Hspa9 (Stress-70 protein, mitochondrial), Rattus norvegicus

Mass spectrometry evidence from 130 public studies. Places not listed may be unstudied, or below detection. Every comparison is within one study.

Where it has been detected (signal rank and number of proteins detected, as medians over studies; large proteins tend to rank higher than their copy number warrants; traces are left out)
- INS-1 cells [no. 24 of 5000 (1 study)]
- R28 cells [no. 23 of 4200 (1 study)]
- Sertoli cells [no. 38 of 4400 (1 study)]
- spermatocytes [no. 38 of 4300 (1 study)]
- atrial cardiomyocytes [no. 43 of 4400 (1 study)]
- cardiomyocytes [no. 38 of 3000 (3 studies, 21 to 43)]
- oligodendrocyte precursor cells [no. 42 of 3400 (1 study)]
- left ventricle [no. 62 of 5400 (1 study)]
- INS-1E cells [no. 70 of 6300 (2 studies, 40 to 99)]
- spermatids [no. 59 of 4200 (1 study)]
- cardiomyocyte-neuron co-culture [no. 47 of 2500 (1 study)]
- cardiac fibroblasts [no. 52 of 2800 (1 study)]
- liver microtissues [no. 32 of 880 (1 study)]
- neurointermediate lobe of pituitary [no. 95 of 7400 (2 studies, 82 to 110)]
- cortical neurons [no. 66 of 3300 (2 studies, 43 to 88)]
- INS-1 832/13 cells [no. 66 of 3200 (1 study)]
- heart ventricle [no. 58 of 2100 (1 study)]
- heart primordium [no. 110 of 7200 (1 study)]
- right atrium [no. 99 of 5700 (1 study)]
- left atrium [no. 100 of 5600 (1 study)]
- primitive heart tube [no. 120 of 7100 (1 study)]
- right ventricle [no. 80 of 3200 (2 studies, 66 to 93)]
- kidney tubules [no. 120 of 5900 (1 study)]
- bone marrow mesenchymal stromal cells [no. 140 of 7300 (1 study)]
- medial prefrontal cortex [no. 110 of 4500 (1 study)]
- NR8383 macrophages [no. 60 of 1300 (1 study)]
- NR8383 cells [no. 100 of 3700 (2 studies, 49 to 150)]
- cultured neuronal cells [no. 140 of 6300 (1 study)]
- RCS cells [no. 100 of 3400 (1 study)]
- hippocampus [no. 120 of 4000 (11 studies, middle half 88 to 180)]
- heart left ventricle [no. 110 of 3000 (6 studies, 50 to 150)]
- liver [no. 110 of 3000 (14 studies, middle half 93 to 160)]
- kidney [no. 130 of 4000 (6 studies, 87 to 230)]
- heart [no. 94 of 2100 (14 studies, middle half 61 to 130)]
- lateral septum [no. 140 of 3800 (1 study)]
- astrocytes [no. 110 of 2200 (2 studies)]
- C6 cells [no. 78 of 1100 (2 studies, 54 to 100)]
- ependymal cells [no. 81 of 1100 (1 study)]
- thymus [no. 150 of 3800 (1 study)]
- visual cortex [no. 110 of 1900 (1 study)]
- glomerulus [no. 200 of 6200 (1 study)]
- medial amygdala [no. 170 of 4500 (1 study)]
- prostate [no. 160 of 3900 (1 study)]
- frontal cortex [no. 210 of 5800 (2 studies, 140 to 280)]
- ovary [no. 160 of 2400 (1 study)]
- trigeminal ganglion [no. 230 of 4800 (1 study)]
- neocortex [no. 190 of 3300 (1 study)]
- brain [no. 210 of 3200 (9 studies, middle half 190 to 340)]
- submandibular gland [no. 260 of 4700 (1 study)]
- testis [no. 220 of 3000 (4 studies, 160 to 420)]
- cerebellum molecular layer [no. 300 of 5100 (1 study)]
- nucleus accumbens [no. 320 of 5900 (2 studies, 170 to 470)]
- colon [no. 180 of 1800 (1 study)]
- cerebellar white matter [no. 330 of 4900 (1 study)]
- muscle [no. 190 of 1400 (1 study)]
- primary hepatocytes [no. 260 of 2200 (1 study)]
- skeletal muscle [no. 280 of 2600 (2 studies, 200 to 370)]
- spleen [no. 290 of 2600 (1 study)]
- spinal cord [no. 440 of 5500 (4 studies, 270 to 460)]
- cerebral cortex [no. 380 of 3900 (1 study)]
- spinal dorsal horn [no. 270 of 1700 (1 study)]
- gastrocnemius muscle [no. 140 of 400 (1 study)]
- cochlea [no. 310 of 2000 (1 study)]
- lung [no. 600 of 5100 (3 studies, 540 to 650)]
- plantaris muscle [no. 280 of 1100 (1 study)]
- retina [no. 200 of 520 (2 studies, 140 to 250)]
- skin [no. 250 of 780 (1 study)]
- PC12 cells [no. 600 of 3600 (3 studies, 170 to 1300)]
- tibialis anterior muscle [no. 260 of 640 (1 study)]
- bronchoalveolar lavage fluid [no. 460 of 1100 (1 study)]
- blood [no. 910 of 1400 (1 study)]
- biotube graft [no. 1000 of 1600 (1 study)]
- urine [no. 1200 of 1900 (1 study)]

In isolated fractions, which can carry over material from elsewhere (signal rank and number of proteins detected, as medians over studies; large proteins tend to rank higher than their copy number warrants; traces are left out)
- cardiomyocytes, membranes and myofilaments [no. 15 of 1500 (1 study)]
- INS-1E cells, membranes [no. 46 of 9300 (1 study)]
- right ventricle, mitochondria [no. 40 of 2500 (1 study)]
- frontal cortex, synaptosomes [no. 79 of 6700 (1 study)]
- prefrontal cortex, synaptosomes [no. 49 of 1800 (1 study)]
- heart, mitochondria [no. 35 of 790 (1 study)]
- hippocampus, synaptoneurosomes [no. 84 of 3800 (1 study)]
- prefrontal cortex, synaptosol [no. 44 of 850 (1 study)]
- prefrontal cortex, non-synaptic mitochondria [no. 52 of 960 (1 study)]
- L6 myoblasts, membranes [no. 140 of 6200 (1 study)]
- prefrontal cortex, cytosol [no. 61 of 1200 (2 studies)]
- hippocampus, synaptosomes [no. 87 of 2100 (1 study)]
- juxtamedullary renal cortex, depleted of abundant proteins [no. 74 of 1500 (1 study)]
- outer renal cortex, depleted of abundant proteins [no. 75 of 1500 (1 study)]
- INS-1E cells, nucleus [no. 260 of 9300 (1 study)]
- striatum, membranes [no. 130 of 2400 (1 study)]
- kidney, mitochondria [no. 90 of 810 (1 study)]
- liver, microsomes [no. 380 of 5400 (1 study)]
- PC12 cells, culture medium [no. 220 of 1600 (2 studies, 100 to 330)]
- spermatids, manchette [no. 420 of 1700 (1 study)]

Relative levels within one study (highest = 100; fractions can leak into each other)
- right ventricle 100, left ventricle 97, right atrium 45, left atrium 42
- heart 100, liver 71, kidney 55, skeletal muscle 31, down to lung 6
- kidney 100, testis 42, skeletal muscle 31, lung 15
- kidney 100, liver 84, brain 47, testis 44
- angiotumoroids 100, tumor cell spheroids 49, microvascular fragment spheroids 46
- fractions of INS-1E cells: membranes 100, whole 58, nucleus 52, cytoplasm 1

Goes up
- angiotumoroids of primary rat breast tumor cells co-cultured with adipose-derived microvascular fragments in low-attachment culture vs spheroids of primary rat breast tumor cells grown in low-attachment culture | angiotumoroid (tumor cells plus microvascular fragments) vs tumor cell spheroid | 1.9× (n=4)
- angiotumoroids of primary rat breast tumor cells co-cultured with adipose-derived microvascular fragments in low-attachment culture vs spheroids of rat adipose-derived microvascular fragments grown in low-attachment culture | angiotumoroid (tumor cells plus microvascular fragments) vs microvascular fragment spheroid | 2.2× (n=4)
- membrane-enriched fraction of rat L6 myoblast cell line differentiated into myotubes | 7-day myotubes vs undifferentiated myoblasts | 1.4× (n=3)
- rat alveolar macrophage NR8383 cells | iE-DAP (24 h) vs untreated | 1.6× (n=4)
- rat PC12 cells (total cell lysate) | ATG5 knockout vs wild type | 5.1× (n=3)

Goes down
- secreted proteins in the culture medium of rat PC12 cells | VAMP7 knockout vs wild type | 5.5× (n=3)

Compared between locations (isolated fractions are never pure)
- decellularized extracellular matrix from adult Sprague-Dawley rat adrenal cortex | outer fraction vs inner fraction | 3.7× lower (n=6)
- Rattus norvegicus | brain vs liver | 1.7× lower (n=3)
- Rattus norvegicus | C6 glioma cells vs astrocytes | 1.9× higher (n=11)
- Rattus norvegicus INS-1E cells | cytoplasm vs total lysate | 65× lower (n=3)
- Rattus norvegicus | kidney vs lung | 10× higher (n=8, technical repeats)
- Rattus norvegicus | tubules vs glomeruli, after ex vivo perifusion | 2.2× higher (n=3)
- heart tissue of rats | left atrium vs left ventricle | 2.3× lower (n=3)
- Rattus norvegicus | liver vs brain | 2.9× higher (n=8, technical repeats)
- Rattus norvegicus | lung vs kidney | 7.3× lower (n=4)
- heart tissue of rats | right atrium vs right ventricle | 2.2× lower (n=3)
- Rattus norvegicus | skeletal muscle vs heart | 2.7× lower (n=8, technical repeats)
- Rattus norvegicus | leg muscle vs kidney | 2.9× lower (n=4)
- Rattus norvegicus | testis vs liver, both fresh frozen | 1.6× lower (n=4)
- Rattus norvegicus | testis vs kidney | 2.3× lower (n=4)
- Rattus norvegicus | testis vs liver | 1.8× lower (n=3)